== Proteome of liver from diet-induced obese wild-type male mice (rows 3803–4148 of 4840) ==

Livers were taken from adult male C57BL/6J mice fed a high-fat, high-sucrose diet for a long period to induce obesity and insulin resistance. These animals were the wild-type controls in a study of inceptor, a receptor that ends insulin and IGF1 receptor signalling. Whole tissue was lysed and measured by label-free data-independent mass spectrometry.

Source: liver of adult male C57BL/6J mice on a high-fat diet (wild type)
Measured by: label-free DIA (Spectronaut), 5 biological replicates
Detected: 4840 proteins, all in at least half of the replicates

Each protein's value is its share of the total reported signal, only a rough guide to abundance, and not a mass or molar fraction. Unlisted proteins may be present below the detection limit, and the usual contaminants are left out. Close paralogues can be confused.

Rank	Gene	Accession	Amount (ppm)	Found in
3803	Igfals	P70389	10	4/5
3804	Tmem177	Q8BPE4	10	3/5
3805	Znf706	Q9D115	10	5/5
3806	Rabgap1	A2AWA9	10	5/5
3807	Spg21	Q9CQC8	10	5/5
3808	Cog5	Q8C0L8	10	5/5
3809	Rdh16	O54909	10	4/5
3810	Zhx3	Q8C0Q2	10	5/5
3811	Wdr77	Q99J09	10	3/5
3812	Mff	Q6PCP5	10	3/5
3813	Hdhd5	Q91WM2	10	3/5
3814	Dgkz	A2AHJ7	10	3/5
3815	Mtch1	Q791T5	10	4/5
3816	Stam2	O88811	10	3/5
3817	Itih2	Q61703	10	5/5
3818	Lbr	Q3U9G9	10	3/5
3819	Hdac6	Q9Z2V5	10	5/5
3820	Fscn1	Q61553	10	3/5
3821	Angptl3	Q9R182	10	5/5
3822	Pnkp	Q9JLV6	10	3/5
3823	Emc3	Q99KI3	10	3/5
3824	Isy1	Q69ZQ2	10	5/5
3825	Phkg2	Q9DB30	10	3/5
3826	Masp2	Q91WP0	10	5/5
3827	Crtc1	Q68ED7	10	5/5
3828	Dtnb	O70585	10	4/5
3829	Znf787	Q8BIF9	10	4/5
3830	Tbc1d17	Q8BYH7	10	3/5
3831	Asap1	Q9QWY8	9.9	5/5
3832	Ferry3	Q91YN0	9.9	4/5
3833	Macroh2a2	Q8CCK0	9.9	5/5
3834	Cnot9	Q9JKY0	9.9	3/5
3835	Ccdc93	Q7TQK5	9.9	5/5
3836	Spag7	Q7TNE3	9.9	5/5
3837	Dhcr24	Q8VCH6	9.9	4/5
3838	Ctdp1	Q7TSG2	9.9	5/5
3839	Dcaf11	Q91VU6	9.9	3/5
3840	Rtl1	Q7M732	9.9	3/5
3841	Clasp1	Q80TV8	9.9	5/5
3842	Mbd3	Q9Z2D8	9.9	5/5
3843	Crbn	Q8C7D2	9.9	3/5
3844	Rras2	P62071	9.8	4/5
3845	Swap70	Q6A028	9.8	5/5
3846	Gcc1	Q9D4H2	9.8	3/5
3847	Gpatch8	A2A6A1	9.8	3/5
3848	Tsr1	Q5SWD9	9.8	3/5
3849	Slc44a2	Q8BY89	9.8	3/5
3850	Mtx1	P47802	9.8	4/5
3851	Cwc15	Q9JHS9	9.8	5/5
3852	Prkar2b	P31324	9.8	3/5
3853	Lsm8	Q6ZWM4	9.8	3/5
3854	Rbm42	Q91V81	9.8	3/5
3855	Smim11	Q99J19	9.8	4/5
3856	Cbr3	Q8K354	9.8	3/5
3857	Gprasp1	Q5U4C1	9.8	5/5
3858	Ipo4	Q8VI75	9.7	3/5
3859	Pom121	Q8K3Z9	9.7	4/5
3860	Rnf20	Q5DTM8	9.7	5/5
3861	Cyp4f13	Q99N19	9.7	5/5
3862	Herc1	E9PZP8	9.7	4/5
3863	Rab8a	P55258	9.7	5/5
3864	Emc1	Q8C7X2	9.7	3/5
3865	Xiap	Q60989	9.7	3/5
3866	Rtn1	Q8K0T0	9.7	3/5
3867	Vps36	Q91XD6	9.7	4/5
3868	Plxnb1	Q8CJH3	9.7	4/5
3869	Cdh13	Q9WTR5	9.7	5/5
3870	Abcc3	B2RX12	9.7	5/5
3871	Chtop	Q9CY57	9.7	5/5
3872	Tgfbi	P82198	9.7	5/5
3873	Pdp2	Q504M2	9.7	3/5
3874	Rasgrp2	Q9QUG9	9.7	4/5
3875	Bptf	A2A654	9.7	5/5
3876	Zfpl1	Q9DB43	9.6	3/5
3877	Rabggta	Q9JHK4	9.6	5/5
3878	Slc25a16	Q8C0K5	9.6	4/5
3879	Vps37a	Q8CHS8	9.6	5/5
3880	Hnrnph2	P70333	9.6	3/5
3881	Aip	O08915	9.6	3/5
3882	Mtfp1	Q9CRB8	9.6	4/5
3883	Trim26	Q99PN3	9.6	5/5
3884	Cad	B2RQC6	9.6	4/5
3885	Zfp36l2	P23949	9.6	4/5
3886	Sap130	Q8BIH0	9.6	4/5
3887	Urgcp	Q5NCI0	9.6	5/5
3888	Dym	Q8CHY3	9.6	3/5
3889	Slc25a17	O70579	9.6	3/5
3890	Sdc4	O35988	9.6	5/5
3891	Itgb2	P11835	9.6	5/5
3892	Mast3	Q3U214	9.6	5/5
3893	Sgpl1	Q8R0X7	9.5	5/5
3894	Wasf2	Q8BH43	9.5	4/5
3895	Dnajb1	Q9QYJ3	9.5	5/5
3896	Foxred1	Q3TQB2	9.5	4/5
3897	Vps13d	B1ART1	9.5	4/5
3898	Polr2c	P97760	9.5	3/5
3899	Mrpl55	Q9CZ83	9.5	5/5
3900	Dync1li2	Q6PDL0	9.5	5/5
3901	Ptprk	P35822	9.5	3/5
3902	Dock10	Q8BZN6	9.5	3/5
3903	Ltf	P08071	9.5	5/5
3904	Cpd	O89001	9.5	3/5
3905	Sec24b	Q80ZX0	9.5	5/5
3906	Parn	Q8VDG3	9.4	5/5
3907	Cdc123	Q8CII2	9.4	4/5
3908	Enpp4	Q8BTJ4	9.4	5/5
3909	Dmac2	Q9D7K5	9.4	5/5
3910	Zmpste24	Q80W54	9.4	4/5
3911	Smarca2	Q6DIC0	9.4	5/5
3912	Serpina6	Q06770	9.4	5/5
3913	Dock1	Q8BUR4	9.4	4/5
3914	Synrg	Q5SV85	9.3	5/5
3915	Reps2	Q80XA6	9.3	3/5
3916	Pelo	Q80X73	9.3	4/5
3917	Clasp2	Q8BRT1	9.3	4/5
3918	Palm	Q9Z0P4	9.3	4/5
3919	Dlg3	P70175	9.3	4/5
3920	Ada	P03958	9.3	5/5
3921	Trrap	A0A1D5RLL4	9.3	5/5
3922	Sptb	Q3UGX2	9.3	5/5
3923	Ramac	Q9CQY2	9.3	3/5
3924	Ankrd17	Q99NH0	9.3	4/5
3925	Wdr82	Q8BFQ4	9.3	4/5
3926	Hectd1	Q69ZR2	9.3	4/5
3927	Rnf214	Q8BFU3	9.3	5/5
3928	Sipa1l1	Q8C0T5	9.3	5/5
3929	Shank3	Q4ACU6	9.3	5/5
3930	Tada3	Q8R0L9	9.3	4/5
3931	Ankhd1	E9PUR0	9.3	5/5
3932	Ptcd2	Q8R3K3	9.3	3/5
3933	Chmp2b	Q8BJF9	9.2	5/5
3934	Med8	Q9D7W5	9.2	3/5
3935	Nnmt	O55239	9.2	3/5
3936	Ctnnbl1	Q9CWL8	9.2	5/5
3937	Agps	Q8C0I1	9.2	5/5
3938	Zbtb16	Q3UQ17	9.2	5/5
3939	Stk24	Q99KH8	9.2	5/5
3940	Stxbp6	Q3TYA4	9.1	4/5
3941	Cacna1s	Q02789	9.1	3/5
3942	Alkbh5	Q3TSG4	9.1	3/5
3943	Tmem120a	Q8C1E7	9.1	4/5
3944	Tmcc1	Q69ZZ6	9.1	5/5
3945	Cnnm2	Q3TWN3	9.1	4/5
3946	Oasl1	Q8VI94	9.1	3/5
3947	Sumf2	Q8BPG6	9.1	3/5
3948	Man2a1	P27046	9.1	5/5
3949	Renbp	P82343	9.1	3/5
3950	Ap1g1	P22892	9.1	3/5
3951	Thoc2	B1AZI6	9.1	5/5
3952	Psmg1	Q9JK23	9.1	3/5
3953	Endod1	Q8C522	9.1	4/5
3954	Rps19bp1	Q8C6B9	9.1	4/5
3955	Alas2	P08680	9.1	4/5
3956	Sh3d19	Q91X43	9	4/5
3957	Hmgn1	P18608	9	5/5
3958	Mta2	Q9R190	9	3/5
3959	Chid1	Q922Q9	9	4/5
3960	Gmpr2	Q99L27	9	3/5
3961	Emilin1	Q99K41	9	3/5
3962	Mthfd1l	Q3V3R1	9	5/5
3963	Il6st	Q00560	9	5/5
3964	Llgl2	Q3TJ91	9	3/5
3965	Rnf40	A0A0U1RPJ4	9	4/5
3966	Cnpy4	Q8BQ47	9	5/5
3967	Edc4	Q3UJB9	9	3/5
3968	Eif3m	Q99JX4	9	3/5
3969	Sart1	Q9Z315	9	5/5
3970	Ncor2	Q9WU42	9	5/5
3971	Pde2a	Q922S4	9	5/5
3972	Polr2i	P60898	8.9	3/5
3973	Atp9a	O70228	8.9	3/5
3974	Nup153	E9Q3G8	8.9	5/5
3975	Vtn	P29788	8.9	3/5
3976	Phgdh	Q61753	8.9	3/5
3977	Dnttip2	Q8R2M2	8.9	5/5
3978	Herc4	Q6PAV2	8.9	4/5
3979	Sik3	Q6P4S6	8.9	3/5
3980	Rbmxl1	Q91VM5	8.9	4/5
3981	Eml1	Q05BC3	8.9	4/5
3982	Ilkap	Q8R0F6	8.9	3/5
3983	Arrb1	Q8BWG8	8.8	5/5
3984	Tnpo1	Q8BFY9	8.8	5/5
3985	Klf12	O35738	8.8	3/5
3986	Serpina11	E9QK54	8.8	5/5
3987	Rmdn1	Q9DCV4	8.8	5/5
3988	Rbfox3	Q8BIF2	8.8	3/5
3989	Tbc1d15	Q9CXF4	8.8	5/5
3990	Slc3a2	P10852	8.8	5/5
3991	Slc67a1	Q78KK3	8.8	5/5
3992	Rad50	P70388	8.8	3/5
3993	Slk	O54988	8.8	5/5
3994	Ptpn9	O35239	8.8	3/5
3995	Eif2b3	B1AUN2	8.7	4/5
3996	Rnf14	Q9JI90	8.7	3/5
3997	Dgat1	Q9Z2A7	8.7	5/5
3998	Cybb	Q61093	8.7	5/5
3999	Mrpl17	Q9D8P4	8.7	3/5
4000	Rbm15	Q0VBL3	8.7	3/5
4001	Ndufaf7	Q9CWG8	8.7	4/5
4002	Ehbp1l1	E9QP49	8.7	5/5
4003	Cd151	O35566	8.7	5/5
4004	Mrpl54	Q9CPW3	8.7	3/5
4005	Grk2	Q99MK8	8.7	4/5
4006	Mt1	P02802	8.7	4/5
4007	Nup37	Q9CWU9	8.7	4/5
4008	Nipbl	Q6KCD5	8.7	4/5
4009	Ppp6r2	Q8R3Q2	8.6	3/5
4010	Arhgap6	O54834	8.6	3/5
4011	Diaph2	O70566	8.6	4/5
4012	Nbr1	A2A4N8	8.6	4/5
4013	Nisch	Q80TM9	8.6	5/5
4014	Hdac1	O09106	8.6	5/5
4015	Dhrsx	Q8VBZ0	8.6	3/5
4016	Ints4	Q8CIM8	8.6	5/5
4017	Vps52	Q8C754	8.6	4/5
4018	Ubxn7	Q6P5G6	8.6	5/5
4019	Rars2	Q3U186	8.6	3/5
4020	Cdkal1	Q91WE6	8.6	3/5
4021	Ubr2	Q6WKZ8	8.6	5/5
4022	Tbcd	Q8BYA0	8.6	3/5
4023	Zpr1	Q62384	8.5	5/5
4024	Homer1	Q9Z2Y3	8.5	3/5
4025	Armc10	Q9D0L7	8.5	5/5
4026	Mrps24	Q9CQV5	8.5	3/5
4027	Lars2	Q8VDC0	8.5	4/5
4028	Coa3	Q9D2R6	8.5	3/5
4029	Myo1f	P70248	8.5	4/5
4030	Epb42	P49222	8.5	5/5
4031	Usp25	P57080	8.5	4/5
4032	Ppil1	Q9D0W5	8.5	3/5
4033	Adcy9	P51830	8.5	5/5
4034	Ints3	Q7TPD0	8.4	3/5
4035	Bax	Q07813	8.4	3/5
4036	Dmtn	Q9WV69	8.4	3/5
4037	Abcb4	P21440	8.4	5/5
4038	Arid2	E9Q7E2	8.4	4/5
4039	Fas	P25446	8.4	4/5
4040	Ssh3	Q8K330	8.4	3/5
4041	Paox	Q8C0L6	8.4	3/5
4042	Manba	Q8K2I4	8.4	5/5
4043	Lamc1	P02468	8.4	5/5
4044	Dcaf7	P61963	8.4	3/5
4045	Cog1	Q9Z160	8.4	3/5
4046	Pdlim4	P70271	8.4	5/5
4047	Nhsl3	A2A7S8	8.4	4/5
4048	Fmo4	Q8VHG0	8.4	4/5
4049	Ahsa2	Q8N9S3	8.4	4/5
4050	Tnnc2	P20801	8.3	4/5
4051	Txlna	Q6PAM1	8.3	5/5
4052	Cd44	P15379	8.3	3/5
4053	Nfix	P70257	8.3	4/5
4054	Fyb1	O35601	8.3	5/5
4055	Gcc2	Q8CHG3	8.3	5/5
4056	Ralbp1	Q62172	8.3	4/5
4057	Naglu	O88325	8.2	3/5
4058	Hgsnat	Q3UDW8	8.2	4/5
4059	Mapre1	Q61166	8.2	5/5
4060	Mrpl22	Q8BU88	8.2	5/5
4061	Dsc2	P55292	8.2	5/5
4062	Fgd6	Q69ZL1	8.2	5/5
4063	Vps26c	O35075	8.2	5/5
4064	Vkorc1l1	Q6TEK5	8.2	4/5
4065	Acbd6	Q9D061	8.1	3/5
4066	Ogfrl1	Q8VE52	8.1	4/5
4067	Gpsm2	Q8VDU0	8.1	3/5
4068	Exoc8	Q6PGF7	8.1	5/5
4069	Ddx24	Q9ESV0	8.1	3/5
4070	Itgb5	O70309	8.1	5/5
4071	Larp4b	Q6A0A2	8.1	5/5
4072	B4galnt1	Q09200	8.1	3/5
4073	Trim3	Q9R1R2	8.1	3/5
4074	D8Ertd738e	Q8R1F0	8.1	4/5
4075	Elp3	Q9CZX0	8.1	3/5
4076	Mrps26	Q80ZS3	8.1	3/5
4077	Peak1	Q69Z38	8	5/5
4078	Tmem43	Q9DBS1	8	5/5
4079	Bicd2	Q921C5	8	4/5
4080	Dpep1	P31428	8	5/5
4081	U2surp	Q6NV83	8	4/5
4082	Trappc12	Q8K2L8	8	5/5
4083	Sncg	Q9Z0F7	8	3/5
4084	Sirt3	Q8R104	8	3/5
4085	Arhgap21	Q6DFV3	8	4/5
4086	Ears2	Q9CXJ1	8	3/5
4087	Pdcl3	Q8BVF2	7.9	5/5
4088	Drg2	Q9QXB9	7.9	4/5
4089	Itfg1	Q99KW9	7.9	3/5
4090	Nudt16	Q6P3D0	7.9	3/5
4091	Mcm3ap	Q9WUU9	7.9	3/5
4092	Aamp	J3QN89	7.9	5/5
4093	Zw10	O54692	7.9	3/5
4094	Serpina10	Q8R121	7.8	3/5
4095	Pgghg	Q8BP56	7.8	3/5
4096	Aven	Q9D9K3	7.8	5/5
4097	Btaf1	E9QAE3	7.8	5/5
4098	Tacc1	Q6Y685	7.8	5/5
4099	Sap18	O55128	7.8	3/5
4100	Ist1	Q9CX00	7.8	3/5
4101	P2rx4	Q9JJX6	7.7	4/5
4102	Mocos	Q14CH1	7.7	4/5
4103	Erf	P70459	7.7	3/5
4104	Pla2g6	P97819	7.7	4/5
4105	Sf3b4	Q8QZY9	7.7	5/5
4106	Zdhhc17	Q80TN5	7.7	3/5
4107	Itprid2	Q922B9	7.7	5/5
4108	Carnmt1	Q80UY1	7.6	5/5
4109	Washc5	Q8C2E7	7.6	4/5
4110	Ints1	Q6P4S8	7.6	3/5
4111	Prkab1	Q9R078	7.6	5/5
4112	Ddx23	D3Z0M9	7.6	5/5
4113	Bub3	Q9WVA3	7.6	3/5
4114	Fastkd2	Q922E6	7.6	5/5
4115	Nectin3	Q9JLB9	7.6	4/5
4116	Nanp	Q9CPT3	7.6	3/5
4117	Inpp1	P49442	7.6	3/5
4118	Strn3	Q9ERG2	7.6	4/5
4119	Sec61g	P60060	7.6	5/5
4120	Raf1	Q99N57	7.5	3/5
4121	Cgnl1	Q6AW69	7.5	5/5
4122	Ranbp9	P69566	7.5	3/5
4123	Ccdc9	D3YW42	7.5	5/5
4124	Nup133	Q8R0G9	7.5	3/5
4125	Gimd1	E9PW74	7.4	3/5
4126	Slc25a44	Q8BGF9	7.4	4/5
4127	Stxbp5l	Q5DQR4	7.4	3/5
4128	Bad	Q61337	7.4	3/5
4129	Prpf31	Q8CCF0	7.4	3/5
4130	Ghr	P16882	7.4	3/5
4131	Anp32e	P97822	7.4	3/5
4132	Pdzd11	Q9CZG9	7.4	3/5
4133	Adissp	Q9D1K7	7.4	3/5
4134	Rassf8	Q8CJ96	7.3	5/5
4135	Ppp2r1b	Q7TNP2	7.3	5/5
4136	Phykpl	Q8R1K4	7.3	3/5
4137	Chmp1a	Q921W0	7.3	3/5
4138	Map4k5	Q8BPM2	7.3	5/5
4139	Sun2	Q8BJS4	7.3	5/5
4140	Akap13	E9Q394	7.3	5/5
4141	Inpp5f	Q8CDA1	7.3	5/5
4142	Syne1	Q6ZWR6	7.2	3/5
4143	Champ1	Q8K327	7.2	4/5
4144	Gsk3b	E9QAQ5	7.2	5/5
4145	Cyp17a1	P27786	7.2	3/5
4146	Col6a5	A6H584	7.2	5/5
4147	Zbtb20	Q8K0L9	7.2	3/5
4148	Toe1	Q9D2E2	7.2	4/5